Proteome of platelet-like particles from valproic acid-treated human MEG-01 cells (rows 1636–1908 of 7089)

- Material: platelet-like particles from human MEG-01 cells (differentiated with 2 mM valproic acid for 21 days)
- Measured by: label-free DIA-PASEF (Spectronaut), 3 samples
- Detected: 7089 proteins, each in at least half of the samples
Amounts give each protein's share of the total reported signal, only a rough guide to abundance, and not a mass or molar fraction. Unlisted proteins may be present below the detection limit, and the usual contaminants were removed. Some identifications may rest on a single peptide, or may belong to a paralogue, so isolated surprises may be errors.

| rank | gene | name | abundance (ppm) |
| --- | --- | --- | --- |
| 1636 | TBCA | Tubulin-specific chaperone A | 100 |
| 1637 | UBE2D2 | Ubiquitin-conjugating enzyme E2 D2 | 100 |
| 1638 | SAE1 | SUMO-activating enzyme subunit 1 | 100 |
| 1639 | ERP44 | Endoplasmic reticulum resident protein 44 | 100 |
| 1640 | FKBP5 | Peptidyl-prolyl cis-trans isomerase FKBP5 | 100 |
| 1641 | CARM1 | Histone-arginine methyltransferase CARM1 | 100 |
| 1642 | YIPF5 | Protein YIPF5 | 100 |
| 1643 | RNPEP | Aminopeptidase B | 100 |
| 1644 | ARMT1 | Damage-control phosphatase ARMT1 | 100 |
| 1645 | PON2 | Serum paraoxonase/arylesterase 2 | 100 |
| 1646 | MYH11 | Myosin-11 | 100 |
| 1647 | NUFIP2 | FMR1-interacting protein NUFIP2 | 100 |
| 1648 | MRC2 | C-type mannose receptor 2 | 100 |
| 1649 | CFB | Complement factor B | 100 |
| 1650 | TOP2B | DNA topoisomerase 2-beta | 100 |
| 1651 | VAMP2 | Vesicle-associated membrane protein 2 | 100 |
| 1652 | DNAJC19 | Mitochondrial import inner membrane translocase subunit TIM14 | 100 |
| 1653 | CPS1 | Carbamoyl-phosphate synthase [ammonia], mitochondrial | 100 |
| 1654 | VKORC1 | Vitamin K epoxide reductase complex subunit 1 | 100 |
| 1655 | COPS4 | COP9 signalosome complex subunit 4 | 100 |
| 1656 | OSBP | Oxysterol-binding protein 1 | 100 |
| 1657 | CORO7 | Coronin-7 | 100 |
| 1658 | NDUFA4 | Cytochrome c oxidase subunit NDUFA4 | 100 |
| 1659 | OSGEP | tRNA N6-adenosine threonylcarbamoyltransferase | 100 |
| 1660 | TMED2 | Transmembrane emp24 domain-containing protein 2 | 100 |
| 1661 | ATP6AP1 | V-type proton ATPase subunit S1 | 100 |
| 1662 | HMGN1 | Non-histone chromosomal protein HMG-14 | 100 |
| 1663 | NOP9 | Nucleolar protein 9 | 100 |
| 1664 | MYCBP | c-Myc-binding protein | 100 |
| 1665 | IDI1 | Isopentenyl-diphosphate Delta-isomerase 1 | 100 |
| 1666 | RMDN3 | Regulator of microtubule dynamics protein 3 | 100 |
| 1667 | WNK1 | Serine/threonine-protein kinase WNK1 | 100 |
| 1668 | PAAF1 | Proteasomal ATPase-associated factor 1 | 100 |
| 1669 | YME1L1 | ATP-dependent zinc metalloprotease YME1L1 | 100 |
| 1670 | KLC1 | Kinesin light chain 1 | 100 |
| 1671 | BOD1L1 | Biorientation of chromosomes in cell division protein 1-like 1 | 100 |
| 1672 | SURF4 | Surfeit locus protein 4 | 100 |
| 1673 | RASAL3 | RAS protein activator like-3 | 100 |
| 1674 | ARF5 | ADP-ribosylation factor 5 | 100 |
| 1675 | ENPP4 | Bis(5'-adenosyl)-triphosphatase ENPP4 | 100 |
| 1676 | GORASP2 | Golgi reassembly-stacking protein 2 | 100 |
| 1677 | TFG | Protein TFG | 100 |
| 1678 | ANKS1B | Ankyrin repeat and sterile alpha motif domain-containing protein 1B | 100 |
| 1679 | SPTLC1 | Serine palmitoyltransferase 1 | 100 |
| 1680 | CDK5 | Cyclin-dependent kinase 5 | 100 |
| 1681 | SIAE | Sialate O-acetylesterase | 100 |
| 1682 | TUBAL3 | Tubulin alpha chain-like 3 | 100 |
| 1683 | KPNA6 | Importin subunit alpha-7 | 100 |
| 1684 | CTPS1 | CTP synthase 1 | 100 |
| 1685 | MAPK3 | Mitogen-activated protein kinase 3 | 100 |
| 1686 | SELENOF | Selenoprotein F | 100 |
| 1687 | ALDH6A1 | Methylmalonate-semialdehyde/malonate-semialdehyde dehydrogenase [acylating], mitochondrial | 100 |
| 1688 | DCTN5 | Dynactin subunit 5 | 100 |
| 1689 | PF4 | Platelet factor 4 | 100 |
| 1690 | DTYMK | Thymidylate kinase | 100 |
| 1691 | PPP1CC | Serine/threonine-protein phosphatase PP1-gamma catalytic subunit | 100 |
| 1692 | MCM5 | DNA replication licensing factor MCM5 | 99 |
| 1693 | NNMT | Nicotinamide N-methyltransferase | 99 |
| 1694 | MRTO4 | mRNA turnover protein 4 homolog | 99 |
| 1695 | TMEM30A | Cell cycle control protein 50A | 99 |
| 1696 | CD70 | CD70 antigen | 99 |
| 1697 | ARHGAP1 | Rho GTPase-activating protein 1 | 99 |
| 1698 | PLOD3 | Multifunctional procollagen lysine hydroxylase and glycosyltransferase LH3 | 99 |
| 1699 | SERPINB8 | Serpin B8 | 99 |
| 1700 | UCHL5 | Ubiquitin carboxyl-terminal hydrolase isozyme L5 | 99 |
| 1701 | TUBB2B | Tubulin beta-2B chain | 99 |
| 1702 | MAP4K2 | Mitogen-activated protein kinase kinase kinase kinase 2 | 99 |
| 1703 | AP1M1 | AP-1 complex subunit mu-1 | 99 |
| 1704 | TRIM21 | E3 ubiquitin-protein ligase TRIM21 | 99 |
| 1705 | MRPL19 | Large ribosomal subunit protein bL19m | 99 |
| 1706 | WDR3 | WD repeat-containing protein 3 | 99 |
| 1707 | ACOT13 | Acyl-coenzyme A thioesterase 13 | 99 |
| 1708 | PYGM | Glycogen phosphorylase, muscle form | 99 |
| 1709 | DDX23 | Probable ATP-dependent RNA helicase DDX23 | 99 |
| 1710 | HDGF | Hepatoma-derived growth factor | 99 |
| 1711 | MMUT | Methylmalonyl-CoA mutase, mitochondrial | 99 |
| 1712 | PRPS2 | Ribose-phosphate pyrophosphokinase 2 | 99 |
| 1713 | UPF2 | Regulator of nonsense transcripts 2 | 99 |
| 1714 | GOLGA7 | Golgin subfamily A member 7 | 99 |
| 1715 | SARS2 | Serine--tRNA ligase, mitochondrial | 99 |
| 1716 | CLINT1 | Clathrin interactor 1 | 98 |
| 1717 | CD99 | CD99 antigen | 98 |
| 1718 | IGF2BP1 | Insulin-like growth factor 2 mRNA-binding protein 1 | 98 |
| 1719 | NENF | Neudesin | 98 |
| 1720 | CMBL | Carboxymethylenebutenolidase homolog | 98 |
| 1721 | TMEM11 | Transmembrane protein 11, mitochondrial | 98 |
| 1722 | PTRH2 | Peptidyl-tRNA hydrolase 2, mitochondrial | 98 |
| 1723 | RNMT | mRNA cap guanine-N(7) methyltransferase | 98 |
| 1724 | GPD2 | Glycerol-3-phosphate dehydrogenase, mitochondrial | 98 |
| 1725 | SH3GL1 | Endophilin-A2 | 98 |
| 1726 | ABCE1 | ATP-binding cassette sub-family E member 1 | 98 |
| 1727 | UBA2 | SUMO-activating enzyme subunit 2 | 98 |
| 1728 | CEP44 | Centrosomal protein of 44 kDa | 98 |
| 1729 | UFD1 | Ubiquitin recognition factor in ER-associated degradation protein 1 | 98 |
| 1730 | IMPA1 | Inositol monophosphatase 1 | 98 |
| 1731 | L2HGDH | L-2-hydroxyglutarate dehydrogenase, mitochondrial | 98 |
| 1732 | FKBP7 | Peptidyl-prolyl cis-trans isomerase FKBP7 | 98 |
| 1733 | LARS2 | Leucine--tRNA ligase, mitochondrial | 98 |
| 1734 | EDC4 | Enhancer of mRNA-decapping protein 4 | 97 |
| 1735 | NDUFA7 | NADH dehydrogenase [ubiquinone] 1 alpha subcomplex subunit 7 | 97 |
| 1736 | STK26 | Serine/threonine-protein kinase 26 | 97 |
| 1737 | EIF4G2 | Eukaryotic translation initiation factor 4 gamma 2 | 97 |
| 1738 | UTP15 | U3 small nucleolar RNA-associated protein 15 homolog | 97 |
| 1739 | NAE1 | NEDD8-activating enzyme E1 regulatory subunit | 97 |
| 1740 | AAMP | Angio-associated migratory cell protein | 97 |
| 1741 | CIAO1 | Probable cytosolic iron-sulfur protein assembly protein CIAO1 | 97 |
| 1742 | BCAT1 | Branched-chain-amino-acid aminotransferase, cytosolic | 97 |
| 1743 | MT-ATP6 | ATP synthase F(0) complex subunit a | 97 |
| 1744 | USP10 | Ubiquitin carboxyl-terminal hydrolase 10 | 97 |
| 1745 | NPLOC4 | Nuclear protein localization protein 4 homolog | 97 |
| 1746 | PGM2L1 | Glucose 1,6-bisphosphate synthase | 96 |
| 1747 | SWAP70 | Switch-associated protein 70 | 96 |
| 1748 | RTCA | RNA 3'-terminal phosphate cyclase | 96 |
| 1749 | MYO1F | Unconventional myosin-If | 96 |
| 1750 | ABCD3 | ATP-binding cassette sub-family D member 3 | 96 |
| 1751 | ARRB2 | Beta-arrestin-2 | 96 |
| 1752 | GATD1 | Glutamine amidotransferase-like class 1 domain-containing protein 1 | 96 |
| 1753 | CLEC2B | C-type lectin domain family 2 member B | 96 |
| 1754 | TRIP10 | Cdc42-interacting protein 4 | 96 |
| 1755 | MRPL39 | Large ribosomal subunit protein mL39 | 96 |
| 1756 | AGPS | Alkyldihydroxyacetonephosphate synthase, peroxisomal | 96 |
| 1757 | SNX1 | Sorting nexin-1 | 96 |
| 1758 | HDAC2 | Histone deacetylase 2 | 95 |
| 1759 | ALDH4A1 | Delta-1-pyrroline-5-carboxylate dehydrogenase, mitochondrial | 95 |
| 1760 | TMX2 | Thioredoxin-related transmembrane protein 2 | 95 |
| 1761 | PSME3 | Proteasome activator complex subunit 3 | 95 |
| 1762 | NDUFS4 | NADH dehydrogenase [ubiquinone] iron-sulfur protein 4, mitochondrial | 95 |
| 1763 | RPL37 | Large ribosomal subunit protein eL37 | 95 |
| 1764 | RPS6KA1 | Ribosomal protein S6 kinase alpha-1 | 95 |
| 1765 | GNPDA1 | Glucosamine-6-phosphate deaminase 1 | 95 |
| 1766 | MAP2K1 | Dual specificity mitogen-activated protein kinase kinase 1 | 95 |
| 1767 | LPCAT2 | Lysophosphatidylcholine acyltransferase 2 | 94 |
| 1768 | MRPL10 | Large ribosomal subunit protein uL10m | 94 |
| 1769 | PLS3 | Plastin-3 | 94 |
| 1770 | SMAD1 | Mothers against decapentaplegic homolog 1 | 94 |
| 1771 | POMGNT2 | Protein O-linked-mannose beta-1,4-N-acetylglucosaminyltransferase 2 | 94 |
| 1772 | OSBPL2 | Oxysterol-binding protein-related protein 2 | 94 |
| 1773 | CNPY2 | Protein canopy homolog 2 | 94 |
| 1774 | SLC25A6 | ADP/ATP translocase 3 | 94 |
| 1775 | RBX1 | E3 ubiquitin-protein ligase RBX1 | 94 |
| 1776 | CC2D1A | Coiled-coil and C2 domain-containing protein 1A | 94 |
| 1777 | SARNP | SAP domain-containing ribonucleoprotein | 94 |
| 1778 | ILK | Scaffold protein ILK | 94 |
| 1779 | TMEM65 | Transmembrane protein 65 | 94 |
| 1780 | GRHPR | Glyoxylate reductase/hydroxypyruvate reductase | 94 |
| 1781 | CAPRIN1 | Caprin-1 | 94 |
| 1782 | UNC45A | Protein unc-45 homolog A | 94 |
| 1783 | TRIQK | Triple QxxK/R motif-containing protein | 94 |
| 1784 | TAP1 | Antigen peptide transporter 1 | 94 |
| 1785 | MOB1B | MOB kinase activator 1B | 94 |
| 1786 | PNN | Pinin | 94 |
| 1787 | CORO1B | Coronin-1B | 94 |
| 1788 | PDK3 | [Pyruvate dehydrogenase (acetyl-transferring)] kinase isozyme 3, mitochondrial | 94 |
| 1789 | OSTF1 | Osteoclast-stimulating factor 1 | 93 |
| 1790 | TOMM34 | Mitochondrial import receptor subunit TOM34 | 93 |
| 1791 | GSK3A | Glycogen synthase kinase-3 alpha | 93 |
| 1792 | NUP155 | Nuclear pore complex protein Nup155 | 93 |
| 1793 | FAM120A | Constitutive coactivator of PPAR-gamma-like protein 1 | 93 |
| 1794 | ADPRS | ADP-ribosylhydrolase ARH3 | 93 |
| 1795 | MRPL15 | Large ribosomal subunit protein uL15m | 93 |
| 1796 | GUSB | Beta-glucuronidase | 93 |
| 1797 | STX12 | Syntaxin-12 | 93 |
| 1798 | RAB11FIP1 | Rab11 family-interacting protein 1 | 93 |
| 1799 | SMCHD1 | Structural maintenance of chromosomes flexible hinge domain-containing protein 1 | 93 |
| 1800 | ZFP14 | Zinc finger protein 14 homolog | 93 |
| 1801 | GGCT | Gamma-glutamylcyclotransferase | 93 |
| 1802 | FTL | Ferritin light chain | 93 |
| 1803 | MRPS25 | Small ribosomal subunit protein mS25 | 93 |
| 1804 | ARHGAP18 | Rho GTPase-activating protein 18 | 93 |
| 1805 | RECQL | ATP-dependent DNA helicase Q1 | 93 |
| 1806 | C11orf54 | Ester hydrolase C11orf54 | 93 |
| 1807 | TUBB4A | Tubulin beta-4A chain | 92 |
| 1808 | MARK2 | Serine/threonine-protein kinase MARK2 | 92 |
| 1809 | TPD52 | Tumor protein D52 | 92 |
| 1810 | PGLYRP2 | N-acetylmuramoyl-L-alanine amidase | 92 |
| 1811 | PLOD1 | Procollagen-lysine,2-oxoglutarate 5-dioxygenase 1 | 92 |
| 1812 | NDUFB5 | NADH dehydrogenase [ubiquinone] 1 beta subcomplex subunit 5, mitochondrial | 92 |
| 1813 | AP3M1 | AP-3 complex subunit mu-1 | 92 |
| 1814 | OAS3 | 2'-5'-oligoadenylate synthase 3 | 92 |
| 1815 | MRPS31 | Small ribosomal subunit protein mS31 | 92 |
| 1816 | PWP2 | Periodic tryptophan protein 2 homolog | 92 |
| 1817 | MAP7D1 | MAP7 domain-containing protein 1 | 92 |
| 1818 | FEN1 | Flap endonuclease 1 | 92 |
| 1819 | ZC3HAV1 | Zinc finger CCCH-type antiviral protein 1 | 92 |
| 1820 | MRPS9 | Small ribosomal subunit protein uS9m | 92 |
| 1821 | ATAD1 | Outer mitochondrial transmembrane helix translocase | 92 |
| 1822 | FMNL2 | Formin-like protein 2 | 92 |
| 1823 | SPRYD4 | SPRY domain-containing protein 4 | 92 |
| 1824 | PPP2R5D | Serine/threonine-protein phosphatase 2A 56 kDa regulatory subunit delta isoform | 91 |
| 1825 | RIC8A | Chaperone Ric-8A | 91 |
| 1826 | ATRIP | ATR-interacting protein | 91 |
| 1827 | RAP1GDS1 | Rap1 GTPase-GDP dissociation stimulator 1 | 91 |
| 1828 | S100A4 | Protein S100-A4 | 91 |
| 1829 | C11orf68 | UPF0696 protein C11orf68 | 91 |
| 1830 | GBF1 | Golgi-specific brefeldin A-resistance guanine nucleotide exchange factor 1 | 91 |
| 1831 | MTPAP | Poly(A) RNA polymerase, mitochondrial | 91 |
| 1832 | IPO9 | Importin-9 | 91 |
| 1833 | SMAP2 | Stromal membrane-associated protein 2 | 91 |
| 1834 | SLC44A1 | Choline transporter-like protein 1 | 91 |
| 1835 | PRPF40A | Pre-mRNA-processing factor 40 homolog A | 91 |
| 1836 | RAB3GAP2 | Rab3 GTPase-activating protein non-catalytic subunit | 91 |
| 1837 | CFAP47 | Cilia- and flagella-associated protein 47 | 91 |
| 1838 | RDH11 | Retinol dehydrogenase 11 | 90 |
| 1839 | EMC4 | ER membrane protein complex subunit 4 | 90 |
| 1840 | DSP | Desmoplakin | 90 |
| 1841 | GMPS | GMP synthase [glutamine-hydrolyzing] | 90 |
| 1842 | CLIC4 | Chloride intracellular channel protein 4 | 90 |
| 1843 | TIMM17B | Mitochondrial import inner membrane translocase subunit Tim17-B | 90 |
| 1844 | PCCA | Propionyl-CoA carboxylase alpha chain, mitochondrial | 90 |
| 1845 | MVP | Major vault protein | 90 |
| 1846 | ERH | Enhancer of rudimentary homolog | 90 |
| 1847 | DOK2 | Docking protein 2 | 90 |
| 1848 | MYDGF | Myeloid-derived growth factor | 90 |
| 1849 | GALE | UDP-glucose 4-epimerase | 90 |
| 1850 | RAVER1 | Ribonucleoprotein PTB-binding 1 | 90 |
| 1851 | EIF4EBP1 | Eukaryotic translation initiation factor 4E-binding protein 1 | 90 |
| 1852 | MIA3 | Transport and Golgi organization protein 1 homolog | 90 |
| 1853 | TM4SF1 | Transmembrane 4 L6 family member 1 | 89 |
| 1854 | DOCK2 | Dedicator of cytokinesis protein 2 | 89 |
| 1855 | RBM12 | RNA-binding protein 12 | 89 |
| 1856 | COQ8A | Atypical kinase COQ8A, mitochondrial | 89 |
| 1857 | RANGAP1 | Ran GTPase-activating protein 1 | 89 |
| 1858 | PAK2 | Serine/threonine-protein kinase PAK 2 | 89 |
| 1859 | SEC13 | Protein SEC13 homolog | 89 |
| 1860 | UVRAG | UV radiation resistance-associated gene protein | 89 |
| 1861 | ATP5MJ | ATP synthase F(0) complex subunit j, mitochondrial | 89 |
| 1862 | MOB4 | MOB-like protein phocein | 89 |
| 1863 | ZNF706 | Zinc finger protein 706 | 89 |
| 1864 | RRP1 | Ribosomal RNA processing protein 1 homolog A | 89 |
| 1865 | CUL3 | Cullin-3 | 89 |
| 1866 | CLU | Clusterin | 89 |
| 1867 | RAP2B | Ras-related protein Rap-2b | 88 |
| 1868 | ABCF3 | ATP-binding cassette sub-family F member 3 | 88 |
| 1869 | MTOR | Serine/threonine-protein kinase mTOR | 88 |
| 1870 | UBA6 | Ubiquitin-like modifier-activating enzyme 6 | 88 |
| 1871 | LAMC1 | Laminin subunit gamma-1 | 88 |
| 1872 | LAMP1 | Lysosome-associated membrane glycoprotein 1 | 88 |
| 1873 | PTGR3 | Prostaglandin reductase 3 | 88 |
| 1874 | RAB35 | Ras-related protein Rab-35 | 88 |
| 1875 | MRPS28 | Small ribosomal subunit protein bS1m | 88 |
| 1876 | SORD | Sorbitol dehydrogenase | 88 |
| 1877 | SART3 | Spliceosome associated factor 3, U4/U6 recycling protein | 88 |
| 1878 | NCBP1 | Nuclear cap-binding protein subunit 1 | 88 |
| 1879 | LIMS1 | LIM and senescent cell antigen-like-containing domain protein 1 | 88 |
| 1880 | NDUFS8 | NADH dehydrogenase [ubiquinone] iron-sulfur protein 8, mitochondrial | 88 |
| 1881 | KRTCAP2 | Dolichyl-diphosphooligosaccharide--protein glycosyltransferase subunit KCP2 | 88 |
| 1882 | ABHD14B | Putative protein-lysine deacylase ABHD14B | 88 |
| 1883 | NOC2L | Nucleolar complex protein 2 homolog | 88 |
| 1884 | EHD1 | EH domain-containing protein 1 | 88 |
| 1885 | LSM12 | Protein LSM12 | 88 |
| 1886 | SNRPB2 | U2 small nuclear ribonucleoprotein B'' | 88 |
| 1887 | STXBP3 | Syntaxin-binding protein 3 | 88 |
| 1888 | ITGAV | Integrin alpha-V | 87 |
| 1889 | BPNT1 | 3'(2'),5'-bisphosphate nucleotidase 1 | 87 |
| 1890 | MT-ND2 | NADH-ubiquinone oxidoreductase chain 2 | 87 |
| 1891 | STK38 | Serine/threonine-protein kinase 38 | 87 |
| 1892 | KDSR | 3-ketodihydrosphingosine reductase | 87 |
| 1893 | RRAGC | Ras-related GTP-binding protein C | 87 |
| 1894 | NUCB2 | Nucleobindin-2 | 87 |
| 1895 | SNX5 | Sorting nexin-5 | 87 |
| 1896 | ACTR1B | Beta-centractin | 87 |
| 1897 | AIMP1 | Aminoacyl tRNA synthase complex-interacting multifunctional protein 1 | 87 |
| 1898 | SAR1A | Small COPII coat GTPase SAR1A | 87 |
| 1899 | ITGA1 | Integrin alpha-1 | 87 |
| 1900 | ALG3 | Dol-P-Man:Man(5)GlcNAc(2)-PP-Dol alpha-1,3-mannosyltransferase | 87 |
| 1901 | MYLK | Myosin light chain kinase, smooth muscle | 87 |
| 1902 | ECI1 | Enoyl-CoA delta isomerase 1, mitochondrial | 87 |
| 1903 | BOP1 | Ribosome biogenesis protein BOP1 | 87 |
| 1904 | PSMD14 | 26S proteasome non-ATPase regulatory subunit 14 | 87 |
| 1905 | CLEC16A | Protein CLEC16A | 87 |
| 1906 | M6PR | Cation-dependent mannose-6-phosphate receptor | 87 |
| 1907 | ABCC1 | Multidrug resistance-associated protein 1 | 86 |
| 1908 | PEX16 | Peroxisomal membrane protein PEX16 | 86 |